Protein content of human non-tumour liver adjacent to hepatocellular carcinoma [1-194 of 4657]

Liver tissue next to hepatocellular carcinoma was taken from patients having surgery. It was ground, lysed and digested with trypsin, and the peptides were measured by label-free mass spectrometry on a trapped ion mobility instrument. The same samples were also used to study lysine acetylation, a modification that regulates many metabolic enzymes.

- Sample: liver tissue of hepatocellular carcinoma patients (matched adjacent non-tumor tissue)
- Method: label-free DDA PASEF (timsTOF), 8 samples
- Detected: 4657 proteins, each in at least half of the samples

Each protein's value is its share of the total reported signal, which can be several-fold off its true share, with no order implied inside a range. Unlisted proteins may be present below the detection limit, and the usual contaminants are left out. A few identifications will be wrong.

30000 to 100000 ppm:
- CPS1, Carbamoyl-phosphate synthase [ammonia], mitochondrial
- HBB, Hemoglobin subunit beta

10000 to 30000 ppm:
- ACTB, Actin, cytoplasmic 1
- ADH1B, All-trans-retinol dehydrogenase [NAD(+)] ADH1B
- ADH4, All-trans-retinol dehydrogenase [NAD(+)] ADH4
- ALDOB, Fructose-bisphosphate aldolase B
- CES1, Liver carboxylesterase 1
- HBA1, Hemoglobin subunit alpha

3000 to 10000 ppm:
- ABAT, 4-aminobutyrate aminotransferase, mitochondrial
- ACAA2, 3-ketoacyl-CoA thiolase, mitochondrial
- ACAT1, Acetyl-CoA acetyltransferase, mitochondrial
- ACSL1, Long-chain-fatty-acid--CoA ligase 1
- ACTN4, Alpha-actinin-4
- AGXT, Alanine--glyoxylate aminotransferase
- ALDH1A1, Aldehyde dehydrogenase 1A1
- ALDH1L1, Cytosolic 10-formyltetrahydrofolate dehydrogenase
- ALDH2, Aldehyde dehydrogenase, mitochondrial
- ALDH6A1, Methylmalonate-semialdehyde/malonate-semialdehyde dehydrogenase [acylating], mitochondrial
- ANXA6, Annexin A6
- ASS1, Argininosuccinate synthase
- ATP5F1B, ATP synthase F(1) complex subunit beta, mitochondrial
- BHMT, Betaine--homocysteine S-methyltransferase 1
- CALR, Calreticulin
- CAT, Catalase
- CYB5A, Cytochrome b5
- DCXR, L-xylulose reductase
- ECHS1, Enoyl-CoA hydratase, mitochondrial
- EHHADH, Peroxisomal bifunctional enzyme
- EPHX1, Epoxide hydrolase 1
- FABP1, Fatty acid-binding protein, liver
- FASN, Fatty acid synthase
- GAPDH, Glyceraldehyde-3-phosphate dehydrogenase
- GATM, Glycine amidinotransferase, mitochondrial
- GLUD1, Glutamate dehydrogenase 1, mitochondrial
- GSTA2, Glutathione S-transferase A2
- HMGCS2, Hydroxymethylglutaryl-CoA synthase, mitochondrial
- HSP90B1, Endoplasmin
- HSPA5, Endoplasmic reticulum chaperone BiP
- HSPD1, 60 kDa heat shock protein, mitochondrial
- IGG1, Immunoglobulin gamma-1 heavy chain
- KRT18, Keratin, type I cytoskeletal 18
- MTHFD1, C-1-tetrahydrofolate synthase, cytoplasmic
- P4HB, Protein disulfide-isomerase
- PCK2, Phosphoenolpyruvate carboxykinase [GTP], mitochondrial
- PDIA3, Protein disulfide-isomerase A3
- PEBP1, Phosphatidylethanolamine-binding protein 1
- TF, Serotransferrin
- TPI1, Triosephosphate isomerase
- UGP2, UTP--glucose-1-phosphate uridylyltransferase
- VIM, Vimentin

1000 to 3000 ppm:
- A2M, Alpha-2-macroglobulin
- ACAA1, 3-ketoacyl-CoA thiolase, peroxisomal
- ACADSB, Short/branched chain specific acyl-CoA dehydrogenase, mitochondrial
- ACADVL, Very long-chain specific acyl-CoA dehydrogenase, mitochondrial
- ACO1, Cytoplasmic aconitate hydratase
- ACO2, Aconitate hydratase, mitochondrial
- ACOX2, Peroxisomal acyl-coenzyme A oxidase 2
- ACSM2A, Acyl-coenzyme A synthetase ACSM2A, mitochondrial
- ACTA2, Actin, aortic smooth muscle
- ACTN1, Alpha-actinin-1
- ACY1, Aminoacylase-1
- ADH1A, Alcohol dehydrogenase 1A
- ADH1C, Alcohol dehydrogenase 1C
- ADH5, Alcohol dehydrogenase class-3
- ADH6, Alcohol dehydrogenase 6
- AGL, Glycogen debranching enzyme
- AHNAK, Neuroblast differentiation-associated protein AHNAK
- AIFM1, Apoptosis-inducing factor 1, mitochondrial
- AKR1A1, Aldo-keto reductase family 1 member A1
- AKR1C3, Aldo-keto reductase family 1 member C3
- AKR7A3, Aldo-keto reductase family 7 member A3
- ALDH3A2, Aldehyde dehydrogenase family 3 member A2
- ALDH4A1, Delta-1-pyrroline-5-carboxylate dehydrogenase, mitochondrial
- ALDH7A1, Alpha-aminoadipic semialdehyde dehydrogenase
- ANXA2, Annexin A2
- ANXA4, Annexin A4
- AOX1, Aldehyde oxidase
- APOA1, Apolipoprotein A-I
- APOB, Apolipoprotein B-100
- ARG1, Arginase-1
- ASL, Argininosuccinate lyase
- ATP5F1A, ATP synthase F(1) complex subunit alpha, mitochondrial
- BLVRB, Flavin reductase (NADPH)
- C3, Complement C3
- CA1, Carbonic anhydrase 1
- CA2, Carbonic anhydrase 2
- CANX, Calnexin
- CBR1, Carbonyl reductase [NADPH] 1
- CES2, Cocaine esterase
- CFL1, Cofilin-1
- CLTC, Clathrin heavy chain 1
- CNDP2, Cytosolic non-specific dipeptidase
- CRYZ, Quinone oxidoreductase
- CTSD, Cathepsin D
- CYP2C9, Cytochrome P450 2C9
- DDT, D-dopachrome decarboxylase
- DECR1, 2,4-dienoyl-CoA reductase [(3E)-enoyl-CoA-producing], mitochondrial
- EEF1A1, Elongation factor 1-alpha 1
- EEF2, Elongation factor 2
- ENO1, Alpha-enolase
- EPHX2, Bifunctional epoxide hydrolase 2
- ETFA, Electron transfer flavoprotein subunit alpha, mitochondrial
- ETFB, Electron transfer flavoprotein subunit beta
- ETFDH, Electron transfer flavoprotein-ubiquinone oxidoreductase, mitochondrial
- FAH, Fumarylacetoacetase
- FBP1, Fructose-1,6-bisphosphatase 1
- FH, Fumarate hydratase, mitochondrial
- FLNA, Filamin-A
- FLNB, Filamin-B
- FMO3, Flavin-containing monooxygenase 3
- FMO5, Flavin-containing monooxygenase 5
- FTCD, Formimidoyltransferase-cyclodeaminase
- FTH1, Ferritin heavy chain
- FTL, Ferritin light chain
- GANAB, Neutral alpha-glucosidase AB
- GDI2, Rab GDP dissociation inhibitor beta
- GOT1, Aspartate aminotransferase, cytoplasmic
- GOT2, Aspartate aminotransferase, mitochondrial
- GPI, Glucose-6-phosphate isomerase
- GRHPR, Glyoxylate reductase/hydroxypyruvate reductase
- GSTO1, Glutathione S-transferase omega-1
- H4C1, Histone H4
- HADHA, Trifunctional enzyme subunit alpha, mitochondrial
- HADHB, Trifunctional enzyme subunit beta, mitochondrial
- HAO1, 2-Hydroxyacid oxidase 1
- HBD, Hemoglobin subunit delta
- HGD, Homogentisate 1,2-dioxygenase
- HP, Haptoglobin
- HPD, 4-hydroxyphenylpyruvate dioxygenase
- HSD17B10, 3-hydroxyacyl-CoA dehydrogenase type-2
- HSD17B13, 17-beta-hydroxysteroid dehydrogenase 13
- HSD17B4, Peroxisomal multifunctional enzyme type 2
- HSP90AA1, Heat shock protein HSP 90-alpha
- HSP90AB1, Heat shock protein HSP 90-beta
- HSPA8, Heat shock cognate 71 kDa protein
- HSPA9, Stress-70 protein, mitochondrial
- HSPB1, Heat shock protein beta-1
- HSPE1, 10 kDa heat shock protein, mitochondrial
- IDH1, Isocitrate dehydrogenase [NADP] cytoplasmic
- IDH2, Isocitrate dehydrogenase [NADP], mitochondrial
- IGK, Immunoglobulin kappa light chain
- IQGAP2, Ras GTPase-activating-like protein IQGAP2
- LAP3, Cytosol aminopeptidase
- LDHA, L-lactate dehydrogenase A chain
- LMNA, Prelamin-A/C
- MAOB, Amine oxidase [flavin-containing] B
- MDH1, Malate dehydrogenase, cytoplasmic
- MDH2, Malate dehydrogenase, mitochondrial
- MGST1, Microsomal glutathione S-transferase 1
- MPST, 3-mercaptopyruvate sulfurtransferase
- MTTP, Microsomal triglyceride transfer protein large subunit
- MYH9, Myosin-9
- NNT, NAD(P) transhydrogenase, mitochondrial
- OTC, Ornithine transcarbamylase, mitochondrial
- PC, Pyruvate carboxylase, mitochondrial
- PDIA4, Protein disulfide-isomerase A4
- PFN1, Profilin-1
- PGAM1, Phosphoglycerate mutase 1
- PGK1, Phosphoglycerate kinase 1
- PGM1, Phosphoglucomutase-1
- PPIA, Peptidyl-prolyl cis-trans isomerase A
- PPIB, Peptidyl-prolyl cis-trans isomerase B
- PRDX1, Peroxiredoxin-1
- PRDX3, Thioredoxin-dependent peroxide reductase, mitochondrial
- PRDX6, Peroxiredoxin-6
- PYGL, Glycogen phosphorylase, liver form
- RDH16, Retinol dehydrogenase 16
- RIDA, 2-iminobutanoate/2-iminopropanoate deaminase
- RPN1, Dolichyl-diphosphooligosaccharide--protein glycosyltransferase subunit 1
- RPS27A, Ubiquitin-ribosomal protein eS31 fusion protein
- RRBP1, Ribosome-binding protein 1
- SCP2, Sterol carrier protein 2
- SDHA, Succinate dehydrogenase [ubiquinone] flavoprotein subunit, mitochondrial
- SELENBP1, Methanethiol oxidase
- SERPINA1, Alpha-1-antitrypsin
- SHMT1, Serine hydroxymethyltransferase, cytosolic
- SLC25A13, Electrogenic aspartate/glutamate antiporter SLC25A13, mitochondrial
- SLC27A5, Long-chain fatty acid transport protein 5
- SOD1, Superoxide dismutase [Cu-Zn]
- SOD2, Superoxide dismutase [Mn], mitochondrial
- SORD, Sorbitol dehydrogenase
- SPTAN1, Spectrin alpha chain, non-erythrocytic 1
- SPTBN1, Spectrin beta chain, non-erythrocytic 1
- SULT1A1, Sulfotransferase 1A1
- SULT2A1, Sulfotransferase 2A1
- TKFC, Triokinase/FMN cyclase
- TLN1, Talin-1
- TMT1A, Thiol S-methyltransferase TMT1A
- TST, Thiosulfate sulfurtransferase
- TUBA1B, Tubulin alpha-1B chain
- TUBB2A, Tubulin beta-2A chain
- UGT2B15, UDP-glucuronosyltransferase 2B15
- YWHAE, 14-3-3 protein epsilon
- YWHAZ, 14-3-3 protein zeta/delta

Hepatocyte enzymes dominate the list, including carbamoyl-phosphate synthase 1 and argininosuccinate synthase of the urea cycle, alcohol dehydrogenases, aldolase B and liver fatty acid-binding protein. Haemoglobin beta is the most abundant protein and the alpha chain is third, and serotransferrin and immunoglobulin are also present, because resected liver is rich in blood.